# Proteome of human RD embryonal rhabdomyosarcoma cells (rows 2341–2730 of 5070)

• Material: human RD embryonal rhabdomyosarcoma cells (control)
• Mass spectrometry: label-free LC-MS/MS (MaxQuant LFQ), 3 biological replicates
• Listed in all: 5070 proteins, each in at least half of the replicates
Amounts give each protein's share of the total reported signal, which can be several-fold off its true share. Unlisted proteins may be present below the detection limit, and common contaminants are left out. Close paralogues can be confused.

rank,gene name,share (ppm),seen in
2341,PEX11B,37,3/3
2342,UBXN1,36,3/3
2343,DYNLT1,36,3/3
2344,RHEB,36,3/3
2345,NKRF,36,3/3
2346,LGALS3BP,36,3/3
2347,RETSAT,36,3/3
2348,CERS2,36,3/3
2349,NDEL1,36,3/3
2350,PURB,36,3/3
2351,EXOSC2,36,3/3
2352,GCFC2,36,3/3
2353,QPRT,36,3/3
2354,RANBP3,36,3/3
2355,WDR46,36,3/3
2356,FBXO3,36,3/3
2357,RHOG,36,3/3
2358,PTPA,36,3/3
2359,CRKL,36,3/3
2360,ECI1,36,3/3
2361,NDUFA6,36,3/3
2362,PNP,36,3/3
2363,CRMP1,36,3/3
2364,CNOT9,36,3/3
2365,NDRG2,36,2/3
2366,USP9X/USP9Y,36,3/3
2367,GLIPR2,36,3/3
2368,TBC1D13,36,3/3
2369,RAB3GAP1,36,3/3
2370,DDRGK1,36,3/3
2371,DHCR24,36,3/3
2372,SNAP23,35,3/3
2373,RBPJ,35,3/3
2374,COPS5,35,3/3
2375,COL19A1,35,3/3
2376,MRPL55,35,3/3
2377,AAMP,35,3/3
2378,POLR2C,35,3/3
2379,TIMMDC1,35,3/3
2380,RFC2,35,3/3
2381,COPS8,35,3/3
2382,ACOT13,35,3/3
2383,GFM2,35,3/3
2384,INTS1,35,3/3
2385,PI4K2A,35,3/3
2386,CSNK2A2,35,3/3
2387,STRN3,35,3/3
2388,EARS2,35,3/3
2389,ABHD12,35,3/3
2390,PRPF38B,35,3/3
2391,RNF2,35,3/3
2392,NAGK,35,3/3
2393,SSU72,35,3/3
2394,HIGD2A,35,3/3
2395,EXOSC9,35,3/3
2396,PTBP3,35,3/3
2397,CELF1,35,3/3
2398,FKBP14,34,3/3
2399,GSTM3,34,3/3
2400,DIS3L2,34,3/3
2401,CHD3,34,3/3
2402,ATP6V1G1,34,3/3
2403,AFDN,34,3/3
2404,KDM2A,34,3/3
2405,UBE2V2,34,3/3
2406,SIGMAR1,34,3/3
2407,GPX4,34,3/3
2408,NDUFB6,34,3/3
2409,CDK5RAP1,34,3/3
2410,COPG2,34,3/3
2411,MAVS,34,3/3
2412,MAP2,34,3/3
2413,LRWD1,34,3/3
2414,TJP1,34,3/3
2415,PAF1,34,3/3
2416,CMC2,34,3/3
2417,LSM12,34,3/3
2418,THOC7,34,3/3
2419,DCTN4,34,3/3
2420,NUP210,34,3/3
2421,GNPDA1,34,3/3
2422,NTMT1,34,3/3
2423,EIF2B5,34,3/3
2424,BTF3L4,33,3/3
2425,PRP4K,33,3/3
2426,MRE11,33,3/3
2427,TERF2,33,3/3
2428,DCAF7,33,3/3
2429,NUDCD1,33,3/3
2430,PNO1,33,3/3
2431,MFAP1,33,3/3
2432,RFC5,33,3/3
2433,MCAM,33,3/3
2434,PRKRA,33,3/3
2435,ROCK2,33,3/3
2436,RPL26L1,33,3/3
2437,PREPL,33,3/3
2438,MMGT1,33,3/3
2439,GALNT1,33,3/3
2440,KEAP1,33,3/3
2441,AGFG1,33,3/3
2442,EMC3,33,3/3
2443,UTP11,33,3/3
2444,NUP58,33,3/3
2445,RDH14,33,3/3
2446,HTRA2,33,3/3
2447,DNTTIP1,33,3/3
2448,HGS,33,3/3
2449,ACAD11,33,3/3
2450,MRPL35,33,3/3
2451,MRPS6,32,3/3
2452,AP3D1,32,3/3
2453,SYPL1,32,3/3
2454,B3GAT3,32,3/3
2455,VKORC1,32,3/3
2456,CBFB,32,3/3
2457,DPP3,32,3/3
2458,SREK1,32,3/3
2459,NME3,32,3/3
2460,SDHC,32,3/3
2461,DENR,32,3/3
2462,OXSR1,32,3/3
2463,TRMT6,32,3/3
2464,ARPC5,32,3/3
2465,MACROH2A2,32,3/3
2466,PALLD,32,3/3
2467,ZFPL1,32,3/3
2468,KRI1,32,3/3
2469,NRAS,32,3/3
2470,EMC7,32,3/3
2471,VEZF1,32,3/3
2472,POGLUT1,32,3/3
2473,NSMCE3,32,3/3
2474,CSNK1A1/CSNK1A1L,32,3/3
2475,CAST,32,3/3
2476,NELFB,32,3/3
2477,FAHD1,32,3/3
2478,WDHD1,32,3/3
2479,LPCAT4,32,3/3
2480,NAA25,32,3/3
2481,CD2BP2,32,3/3
2482,CLTB,32,3/3
2483,STRN,32,3/3
2484,AIP,31,3/3
2485,BCL2L13,31,3/3
2486,ORC3,31,3/3
2487,NAPRT,31,2/3
2488,ACP2,31,3/3
2489,CDH15,31,3/3
2490,ISYNA1,31,3/3
2491,MGMT,31,3/3
2492,DNAJC5,31,3/3
2493,PIH1D1,31,3/3
2494,PAM,31,3/3
2495,TMEM9,31,3/3
2496,DPAGT1,31,3/3
2497,GOLGA4,31,3/3
2498,PRORP,31,3/3
2499,PEX14,31,3/3
2500,EDEM3,31,3/3
2501,VPS26A,31,3/3
2502,POLR1G,31,3/3
2503,NIT1,31,3/3
2504,ZPR1,31,3/3
2505,ATXN2,31,3/3
2506,NT5DC3,31,3/3
2507,HSPE1-MOB4,31,3/3
2508,ACTR10,31,3/3
2509,SPR,31,3/3
2510,DDX31,31,3/3
2511,MOXD1,31,3/3
2512,DCTD,31,3/3
2513,TEX2,31,3/3
2514,RBM34,30,3/3
2515,RCL1,30,3/3
2516,HSDL1,30,3/3
2517,RBM42,30,3/3
2518,SH3BGRL,30,3/3
2519,LCLAT1,30,3/3
2520,IDI1,30,3/3
2521,HEXB,30,3/3
2522,MRPS17,30,3/3
2523,TMTC1,30,3/3
2524,SCAF11,30,3/3
2525,DHX16,30,3/3
2526,NT5E,30,3/3
2527,SENP3,30,3/3
2528,MRPL50,30,3/3
2529,ALDH16A1,30,3/3
2530,RING1,30,3/3
2531,MME,30,3/3
2532,UFC1,30,3/3
2533,RBMS1,30,3/3
2534,AUH,30,3/3
2535,MINPP1,30,3/3
2536,ZNF24,30,3/3
2537,UAP1,30,3/3
2538,INTS9,30,3/3
2539,RPF1,30,3/3
2540,NECTIN2,30,3/3
2541,SCAF1,30,3/3
2542,CBX1,30,3/3
2543,MRPL49,30,3/3
2544,RFC1,29,3/3
2545,POLR2I,29,3/3
2546,DCPS,29,3/3
2547,PALM2AKAP2,29,3/3
2548,CTDSPL2,29,3/3
2549,COL1A1,29,3/3
2550,THUMPD1,29,3/3
2551,EXOSC5,29,3/3
2552,SKIC3,29,3/3
2553,VPS4B,29,3/3
2554,DHX36,29,3/3
2555,DLG1,29,3/3
2556,DYNLL2,29,3/3
2557,COX15,29,3/3
2558,MGAT2,29,3/3
2559,EFHD2,29,3/3
2560,VMP1,29,3/3
2561,UBXN7,29,3/3
2562,TMED1,29,3/3
2563,MRPS18C,29,3/3
2564,SCD,29,3/3
2565,SUZ12,29,3/3
2566,FAM50A,29,3/3
2567,SLC39A14,29,3/3
2568,RDH13,29,3/3
2569,PIP4K2C,29,3/3
2570,GATB,29,3/3
2571,UCHL3,29,3/3
2572,AHNAK2,29,3/3
2573,GNL1,29,3/3
2574,PIR,29,3/3
2575,DOCK10,29,3/3
2576,DNAJC16,29,3/3
2577,HAX1,29,3/3
2578,MMAB,29,3/3
2579,NSUN4,29,3/3
2580,PCID2,29,3/3
2581,TRIAP1,29,3/3
2582,INCENP,29,3/3
2583,CIAPIN1,28,3/3
2584,MGST3,28,3/3
2585,APPL1,28,3/3
2586,FDX1,28,3/3
2587,PPP1CC,28,3/3
2588,UBE2G2,28,3/3
2589,PACSIN3,28,3/3
2590,GTPBP10,28,3/3
2591,PPWD1,28,3/3
2592,RAD50,28,3/3
2593,THEM6,28,3/3
2594,HHIP,28,3/3
2595,POLD2,28,3/3
2596,PRAF2,28,3/3
2597,YIPF3,28,3/3
2598,EI24,28,3/3
2599,OPA3,28,3/3
2600,THY1,28,3/3
2601,EXTL3,28,3/3
2602,RIC8A,28,3/3
2603,FYTTD1,28,3/3
2604,PPP1R10,28,3/3
2605,POLRMT,28,3/3
2606,S100A16,28,3/3
2607,FYCO1,28,2/3
2608,MSTN,28,3/3
2609,ORMDL1,28,3/3
2610,TOMM34,28,3/3
2611,POLR2H,28,3/3
2612,EXOSC1,28,3/3
2613,PCDHGC3,28,3/3
2614,EDC3,28,3/3
2615,RRP8,28,3/3
2616,HYPK,28,3/3
2617,COA4,28,3/3
2618,LNPK,28,3/3
2619,STX18,28,3/3
2620,DIP2B,28,3/3
2621,SERPINB6,28,3/3
2622,CRK,28,3/3
2623,PNPLA6,28,3/3
2624,ATP6V1D,28,3/3
2625,PPM1F,28,3/3
2626,TSPAN6,28,3/3
2627,ALDH3A2,27,3/3
2628,CETN2,27,3/3
2629,SURF6,27,3/3
2630,RMDN3,27,3/3
2631,TIMM17A,27,3/3
2632,ATP2B4,27,3/3
2633,APOOL,27,3/3
2634,PVR,27,3/3
2635,BICD2,27,3/3
2636,CAMK2G,27,3/3
2637,ENSA,27,3/3
2638,CUX1,27,3/3
2639,ALG1,27,3/3
2640,RMND1,27,3/3
2641,NECAP2,27,3/3
2642,NFU1,27,3/3
2643,WNT5A/WNT5B,27,3/3
2644,ALMS1,27,2/3
2645,SMARCD3,27,3/3
2646,ALDH6A1,27,3/3
2647,LLPH,27,3/3
2648,UBFD1,27,3/3
2649,PTBP2,27,3/3
2650,MTA3,27,3/3
2651,AK3,27,3/3
2652,NUDT2,27,3/3
2653,EMC2,27,3/3
2654,ACSS1,27,3/3
2655,PRPF38A,27,3/3
2656,VAMP5,27,2/3
2657,PIN4,27,3/3
2658,CLINT1,27,3/3
2659,EXOSC7,27,3/3
2660,MTAP,27,3/3
2661,C19orf53,26,3/3
2662,SRBD1,26,3/3
2663,RBBP5,26,3/3
2664,TEX264,26,3/3
2665,SMAD2,26,3/3
2666,LANCL1,26,3/3
2667,TMEM132A,26,3/3
2668,CPSF4,26,3/3
2669,ELOVL1,26,3/3
2670,PNMA8A,26,3/3
2671,SORT1,26,3/3
2672,PSMG1,26,3/3
2673,RIDA,26,3/3
2674,TGOLN2,26,3/3
2675,INTS13,26,3/3
2676,KMT2A,26,3/3
2677,DDX28,26,3/3
2678,GXYLT1,26,3/3
2679,SCAMP4,26,3/3
2680,GNA13,26,3/3
2681,SLC29A1,26,3/3
2682,IMP3,26,3/3
2683,SETD7,26,3/3
2684,DNMT3A,26,3/3
2685,AP3M1,26,3/3
2686,RPUSD3,26,3/3
2687,HEXA,26,3/3
2688,SLC38A1,26,3/3
2689,ALG2,26,3/3
2690,TPMT,26,3/3
2691,RTF1,26,3/3
2692,LAMTOR2,26,3/3
2693,LMAN2L,26,3/3
2694,GULP1,26,3/3
2695,INTS5,26,3/3
2696,GHITM,26,3/3
2697,SDCBP,26,3/3
2698,RBX1,26,3/3
2699,PUS1,26,3/3
2700,TRMT1L,26,3/3
2701,TIAL1,26,3/3
2702,SPC25,26,3/3
2703,APEH,26,3/3
2704,UTP25,25,3/3
2705,TAF6,25,3/3
2706,WDR26,25,3/3
2707,CYB5A,25,3/3
2708,RPE,25,3/3
2709,BCKDK,25,3/3
2710,TOE1,25,3/3
2711,PISD,25,3/3
2712,ACAD10,25,3/3
2713,EFL1,25,3/3
2714,BDH1,25,3/3
2715,HACL1,25,3/3
2716,GTF2F2,25,3/3
2717,MRPL34,25,3/3
2718,AGPAT4,25,3/3
2719,TACC1,25,3/3
2720,TMEM70,25,3/3
2721,DPYSL3,25,3/3
2722,YES1,25,3/3
2723,TRIM56,25,3/3
2724,ZNF687,25,3/3
2725,TBC1D4,25,3/3
2726,CARHSP1,25,3/3
2727,PDF,25,3/3
2728,SLMAP,25,3/3
2729,MYO9B,25,3/3
2730,RNF214,25,3/3